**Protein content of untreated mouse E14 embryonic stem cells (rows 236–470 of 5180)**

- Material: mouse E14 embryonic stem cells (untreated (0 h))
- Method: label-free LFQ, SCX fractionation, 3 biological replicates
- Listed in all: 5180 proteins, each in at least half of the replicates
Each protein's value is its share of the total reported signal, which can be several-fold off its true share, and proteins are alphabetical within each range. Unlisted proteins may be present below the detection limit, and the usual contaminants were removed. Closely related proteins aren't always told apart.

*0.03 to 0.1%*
- Abce1
- Abcf2
- Aco2
- Actn1
- Adss2
- Ahsa1
- Aimp2
- Ak2
- Anp32a
- Api5
- Arhgdia
- Atox1
- Atp1a1
- Atp2a2
- Atp5pd
- Atp5po
- Banf1
- Bcat1
- C1qbp
- Calr
- Canx
- Cap1
- Cdc37
- Cdc5l
- Cdv3
- Chd4
- Cltc
- Cnn3
- Cox5a
- Cs
- Csde1
- Cth
- Cul4b
- Ddb1
- Ddx18
- Ddx39a
- Ddx3x
- Ddx46
- Dnaja1
- Dnaja2
- Dnajc7
- Dpy30
- Dut
- Eftud2
- Ehd1
- Eif1
- Eif2a
- Eif2s2
- Eif3a
- Eif3b
- Eif3c
- Eif3d
- Eif3g
- Eif3l
- Eif3m
- Eif4a3
- Eif4g1
- Eif5
- Elavl1
- Erh
- Etf1
- Etfa
- Ezr
- Farsb
- Fh
- Fscn1
- Fubp1
- Fubp3
- G3bp2
- Gars1
- Gcn1
- Glud1
- Gmps
- Gnl3
- Got1
- Got2
- Gsta4
- Gtpbp4
- H1-4
- H3-3a/H3-5
- H3c1
- Hcfc1
- Hdgf
- Heatr1
- Hk2
- Hnrnpa1
- Hnrnpa3
- Hnrnpdl
- Hyou1
- Iars1
- Ilf3
- Iqgap1
- Kars1
- Khsrp
- Ldhb
- Lrrc59
- Macf1
- Map4
- Mars1
- Mat2a
- Mcm2
- Mcm4
- Mcm6
- Mcm7
- Mdh1
- Msn
- Myh9
- Myl6
- Nars1
- Nedd4
- Nifk
- Nolc1
- Nop2
- Nop56
- Npepps
- Nsfl1c
- Nsun2
- Nudc
- Numa1
- Nutf2
- Pabpc4
- Pdap1
- Pdhb
- Pdia4
- Pdia6
- Pebp1
- Phb2
- Phgdh
- Ppib
- Ppp1ca
- Prmt1
- Prpf19
- Psip1
- Psma2
- Psma4
- Psma5
- Psma6
- Psma7
- Psmc1
- Psmc2
- Psmc4
- Psmc5
- Psmc6
- Psmd1
- Psmd11
- Ptma
- Qars1
- Rab1a
- Ranbp1
- Ranbp2
- Rangap1
- Rbmxl1
- Rcc2
- Rif1
- Rpa1
- Rpl15
- Rpl17
- Rpl18a
- Rpl19
- Rpl21
- Rpl26
- Rpl27
- Rpl28
- Rpl35
- Rpl35a
- Rpl37a
- Rpl38
- Rpl8
- Rpn1
- Rps15a
- Rps26
- Rps28
- Rrm1
- Rtcb
- Ruvbl2
- Sae1
- Safb
- Sall4
- Serbp1
- Sf3a1
- Sf3b1
- Sf3b3
- Shmt1
- Shmt2
- Smarca5
- Smarcc1
- Smc2
- Snrnp200
- Snrpd1
- Snu13
- Spr
- Sptan1
- Sptbn1
- Srm
- Srrm2
- Srsf2
- Ssrp1
- St13
- Stmn2
- Strap
- Sub1
- Sugt1
- Supt16h
- Tagln2
- Tardbp
- Tars1
- Tcea1
- Tnpo1
- Tpm3-rs7
- Tpp2
- Tpr
- Tpt1
- Trap1
- Trip12
- Tubb2b
- Tubb6
- Tufm
- Txnl1
- U2af1
- Ube2d2/Ube2d3
- Ube2n
- Umps
- Upf1
- Uqcrc2
- Usp14
- Usp5
- Usp7
- Utf1
- Utp20
- Vars1
- Vcl
- Vim
- Yars1
- Ybx1
- Ywhah